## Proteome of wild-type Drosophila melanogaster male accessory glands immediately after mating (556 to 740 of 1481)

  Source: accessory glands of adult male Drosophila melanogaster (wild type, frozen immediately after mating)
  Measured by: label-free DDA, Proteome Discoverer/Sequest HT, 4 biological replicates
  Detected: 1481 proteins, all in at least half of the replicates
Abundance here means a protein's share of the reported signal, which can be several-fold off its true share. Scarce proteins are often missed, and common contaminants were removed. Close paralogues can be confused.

gene	accession	protein	amount (ppm)
Gapdh1	P07486	Glyceraldehyde-3-phosphate dehydrogenase 1	110
Grasp65	Q9VW57	Grasp65	110
Actn	P18091	Alpha-actinin, sarcomeric	110
scb	O44386	Integrin alpha-PS3	110
Rpt4	Q9W414	Regulatory particle triple-A ATPase 4	110
CG8258	Q7K3J0	CCT-theta	110
CG8303	A0A0B4LFD0	Fatty acyl-CoA reductase	110
CG15539	A0A0B4LHW6	Procollagen-proline 4-dioxygenase	110
CG8680	Q9VMU0	NADH dehydrogenase [ubiquinone] iron-sulfur protein 6, mitochondrial	110
Sec16	A8JUU1	Secretory 16, isoform E	110
CG6230	Q9VKJ6	Cation-transporting ATPase	110
Hsc70Cb	Q9VUC1	Hsc70Cb, isoform A	110
Moe	M9PHG2	Moesin/ezrin/radixin homolog 1	110
CG7430	Q9VVL7	Dihydrolipoyl dehydrogenase	100
Rac1	M9PBH7	Rac1, isoform B	100
rhea	Q9VSL8	Rhea, isoform B	100
pgant12	Q8IA44	Putative inactive polypeptide N-acetylgalactosaminyltransferase 12	100
Dmel\CG6928	Q7K155	LD07878p	100
FucT6	Q9VYV5	Alpha-(1,6)-fucosyltransferase	100
CG3683	Q9W125	NADH dehydrogenase [ubiquinone] 1 alpha subcomplex subunit 8	100
RpL35	Q9W499	60S ribosomal protein L35	100
chic	P25843	Profilin	100
His2Av	A0A0B4KH25	Histone H2A	100
Uba5	Q9VYY3	Ubiquitin-like modifier-activating enzyme 5	100
CG9318	Q9VIK1	Transmembrane 9 superfamily member	100
Alat	Q9VYD9	alanine transaminase	100
CG9306	Q9VJZ4	NADH dehydrogenase [ubiquinone] 1 beta subcomplex subunit 9	100
PHGPx	Q9VZQ8	Glutathione peroxidase	100
GalNAc-T2	X2JEA3	Polypeptide N-acetylgalactosaminyltransferase	100
Prosbeta6	P40304	Proteasome subunit beta type-1	98
CG33214	Q9VP27	Golgi complex-localized glycoprotein 1, isoform A	98
bel	Q9VHP0	ATP-dependent RNA helicase bel	97
Mlp84B	Q24400	Muscle LIM protein Mlp84B	97
Cam	P62152	Calmodulin	96
Obp56e	Q7K088	GEO08224p1	96
Uch-L3	Q9XZ61	Ubiquitin carboxyl-terminal hydrolase	96
CG10590	Q9VRN1	Transmembrane 9 superfamily member	95
Sems	Q9VP95	Seminase	95
Dmel\CG1907	Q9VAJ9	Mitochondrial 2-oxoglutarate/malate carrier protein	94
Gar1	Q7KVQ0	H/ACA ribonucleoprotein complex subunit 1	94
Men	Q9VG32	Malic enzyme	94
CG3560	Q9VXI6	Cytochrome b-c1 complex subunit 7	94
Prosalpha1	Q9XZJ4	Proteasome subunit alpha type-6	94
CG43788	A0A0B4KEX7	Uncharacterized protein	93
Osbp	Q9VC05	Oxysterol-binding protein	93
CG6459	Q7JXC4	CG6459 protein	93
Pect	Q8IP79	Phosphoethanolamine cytidylyltransferase, isoform C	92
Aats-asn	Q9V434	Asparagine--tRNA ligase	92
hoip	D2NUK9	Ribonucloprotein	91
Dmel\CG8888	Q7K3N4	GH26015p	91
CG10407	Q9VEZ6	Juvenile hormone binding protein 5, isoform A	91
rump	Q9VHC7	FI21236p1	90
slgA	M9NHG9	Proline dehydrogenase	90
colt	Q9VQG4	Congested-like trachea protein	90
CG9338	Q9VIH9	UPAR/Ly6 domain-containing protein CG9338	90
Clc	Q9VWA1	Clathrin light chain	89
CG10730	Q9VIP6	Uncharacterized protein	89
Nop56	Q95WY3	Nucleolar protein 56	89
eIF3g1	Q9W4X7	Eukaryotic translation initiation factor 3 subunit G-1	89
CG41128	Q8SY69	MICOS complex subunit MIC10	88
Acp32CD	O46203	Accessory gland protein Acp32CD	88
Sfp26Ac	C0PV13	MIP07141p	87
Glts	Q9VVA4	Glutamate synthase [NADH]	87
l(3)03670	Q9VA18	Coiled-coil-helix-coiled-coil-helix domain containing 3	87
GlnRS	Q9Y105	Probable glutamine--tRNA ligase	86
Pp2A-29B	H5V8B8	Protein phosphatase PP2A regulatory subunit A	86
Nph	Q9VAC4	GEO09167p1	86
Bsg	Q8IPG9	Basigin, isoform A	86
CtsF	Q9VN93	Cathepsin F	85
fau	A0A0B4LGZ7	Uncharacterized protein, isoform H	85
Gdi	Q9VLB7	Rab GDP dissociation inhibitor	85
Gbeta13F	A4V4I0	G protein beta-subunit 13F, isoform C	85
Hrb27C	P48809	Heterogeneous nuclear ribonucleoprotein 27C	85
Spp	Q9VPQ7	SD07518p	85
GstD1	P20432	Glutathione S-transferase D1	84
CG9140	Q9VMI3	NADH dehydrogenase [ubiquinone] flavoprotein 1, mitochondrial	84
AnxB11	Q9VXG4	Annexin B11	84
CG1516	Q7KN97	Pyruvate carboxylase	84
Tango13	A8JUV2	Protein-tyrosine sulfotransferase	83
CG2839	Q9VPS3	C-type lectin domain-containing protein	83
Pgant5	Q6WV17	Polypeptide N-acetylgalactosaminyltransferase 5	82
CG30069	A1Z9M5	SAXO downstream of blistered	82
l(1)G0334	Q7KVX1	Pyruvate dehydrogenase E1 component subunit alpha	82
smt3	O97102	Small ubiquitin-related modifier	81
CG1701	A1Z6Y2	Uncharacterized protein, isoform B	81
Syx5	A4V0S1	Syntaxin 5, isoform B	81
Mtch	Q9V3Y4	LD43650p	81
Galphao	P16378	G protein alpha o subunit	81
Rpn6	A0A0B4K7Z5	Regulatory particle non-ATPase 6, isoform C	80
UQCR-6.4	Q500Y7	GEO11443p1	80
Tsf2	Q9VTZ5	Transferrin 2	80
Mur82C	Q9VN36	Mucin related 82C	80
Prosbeta2	Q9VUJ1	Proteasome subunit beta	80
Tcp-1zeta	Q9VXQ5	Chaperonin containing TCP1 subunit 6	80
Idh3b	Q9VD58	Isocitric dehydrogenase subunit beta	80
Sc2	Q9VZL3	Very-long-chain enoyl-CoA reductase	79
CG3699	Q9U1L2	EG:BACR7A4.14 protein	78
mtacp1	M9PDU4	Acyl carrier protein	77
alphaSnap	Q23983	Alpha-soluble NSF attachment protein	77
CG31145	A0A4D6K5D6	Uncharacterized protein, isoform G	77
Sucb	Q9V470	Succinate--CoA ligase	77
CG7712	Q7JZK1	Complex I-B14	77
pgant11	Q8IA41	Putative inactive polypeptide N-acetylgalactosaminyltransferase 11	77
Rbp2	X2JC79	Eukaryotic translation initiation factor 4H	76
Dmel\CG11267	Q9VU35	10 kDa heat shock protein, mitochondrial	76
Ar5	Q9VHX4	LD24679p	75
yps	Q95RE4	LD37574p	75
Rab2	O18333	Ras-related protein Rab-2	75
l(3)neo18	Q9VTU2	Complex I-SGDH	75
Sqor	Q9VZF6	Sulfide:quinone oxidoreductase, mitochondrial	74
eIF2beta	P41375	Eukaryotic translation initiation factor 2 subunit 2	74
cg1316	Q9VZE4	RE70333p	74
CG11600	Q9VG48	Lipase	74
sqh	F6J1D0	CG3595	74
CG34034	E1JIS4	Uncharacterized protein	73
CG7484	Q9VVJ7	CG7484 protein	72
Lon	Q7KUT2	Lon protease homolog, mitochondrial	72
Pglym78	Q9VAN7	Phosphoglycerate mutase	72
Prosalpha4	P22769	Proteasome subunit alpha type-7-1	72
Dmel\CG17121	Q9VCR9	RH48101p	72
wal	Q7KN94	Electron transfer flavoprotein subunit alpha	72
Dmel\CG10184	Q9VCK6	LD34157p	71
Hsdl2	Q9VB10	Hydroxysteroid dehydrogenase-like protein 2	70
CG33523	M9PBR6	Uncharacterized protein, isoform F	70
P5CDh1	Q9VNX4	Multifunctional fusion protein	69
Tmem214	Q9VKM7	AT01533p	69
Fkbp12	P48375	Peptidyl-prolyl cis-trans isomerase Fkbp12	68
GlyP	A4UZZ4	Alpha-1,4 glucan phosphorylase	68
Nap1	Q9W1G7	LD21576p	68
Bacc	Q9VQF7	Bacchus	67
ArgRS	Q9VXN4	Probable arginine--tRNA ligase, cytoplasmic	67
CG17593	Q9VQR9	Coiled-coil domain-containing protein 47	67
Taldo	Q9W1G0	Probable transaldolase	66
CG5177	Q9VM18	Trehalose 6-phosphate phosphatase	66
eIF3k	Q9W2D9	Eukaryotic translation initiation factor 3 subunit K	66
Obp56i	A0A0B4JD42	Odorant-binding protein 56i, isoform B	66
PMCA	Q9V4C7	Calcium-transporting ATPase	66
Dmel\CG5958	Q9VM12	MIP26555p1	66
loj	Q9VRU2	LD30746p	66
GILT1	Q95RA9	GILT-like protein 1	66
LysB	Q08694	Lysozyme B	66
NKCC	Q9VNC7	GH09711p	65
Cpr49Ae	Q95RB2	Cuticular protein 49Ae	64
ran	A4V4A5	GTP-binding nuclear protein	64
CG3192	Q9W3X7	NADH dehydrogenase [ubiquinone] 1 beta subcomplex subunit 8, mitochondrial	64
levy	Q9W1N3	Levy, isoform A	64
Gs1	E1JHQ1	Glutamine synthetase	64
CG3214	Q9VQD7	NADH dehydrogenase [ubiquinone] 1 alpha subcomplex subunit 12	64
Dmel\CG31195	Q8IN49	MIP05539p	64
anon-WO0172774.24	Q9Y114	UBX domain-containing protein 4	64
Rpn2	Q9V3P6	26S proteasome non-ATPase regulatory subunit 1	64
Uch	M9MRD0	Ubiquitin carboxyl-terminal hydrolase	64
CG15100	A1ZBE9	Methionine--tRNA ligase, cytoplasmic	63
ND-18	Q9VWI0	NADH dehydrogenase [ubiquinone] iron-sulfur protein 4, mitochondrial	63
Dad1	Q9VLM5	Dolichyl-diphosphooligosaccharide--protein glycosyltransferase subunit DAD1	63
Tcp-1eta	Q9VHL2	T-complex protein 1 subunit eta	63
Gs2	X2JDA5	Glutamine synthetase	63
Elf	M9PD08	Eukaryotic translation release factor 3, isoform C	62
Ugt35a	Q9VGS9	Glucuronosyltransferase	62
CG6020	Q9VPE2	NADH dehydrogenase (Ubiquinone) 39 kDa subunit, isoform A	62
Dmel\CG9577	Q9W5W8	Delta(3,5)-Delta(2,4)-dienoyl-CoA isomerase, mitochondrial	62
Dmel\CG7556	Q9VWL4	GH07340p	62
Cctgamma	A4V303	T-complex protein 1 subunit gamma	61
Trxr1	P91938	Thioredoxin reductase 1, mitochondrial	61
Spn77Bc	Q9VPH9	GH21475p	61
CG17896	Q7KW39	Probable methylmalonate-semialdehyde/malonate-semialdehyde dehydrogenase [acylating], mitochondrial	61
Prosbeta7	Q9VNA5	Proteasome subunit beta type-4	61
ncm	Q9VJ87	Pre-mRNA-splicing factor CWC22 homolog	61
smp-30	H8F4T3	Regucalcin	60
Aldh-III	A0A0B4KEL0	Aldehyde dehydrogenase	60
CG13284	Q86BQ3	Uncharacterized protein, isoform A	60
Rpt6	O18413	26S proteasome regulatory subunit 8	60
CG7768	Q7K2I4	Peptidyl-prolyl cis-trans isomerase	60
CG17202	Q9VG76	c-Myc-binding protein homolog	60
Use1	Q9VSU7	Vesicle transport protein USE1	59
UK114	Q9V3W0	RutC family protein UK114	59
CG16936	Q9XYZ9	Glutathione S transferase E12, isoform A	59
rgn	Q9Y102	BcDNA.GH11973	59
CG9168	Q9W0F7	DUF229 domain containing protein	59
Mlc1	P06742	Myosin light chain alkali	59
cathD	Q7K485	CathD, isoform A	58
CG1371	A1Z843	Nodal modulator 3	58
CT41369	Q9VX70	IP12247p	58
Pka-R2	P81900	cAMP-dependent protein kinase type II regulatory subunit	58
Cdc42	M9NFF8	Cdc42, isoform C	58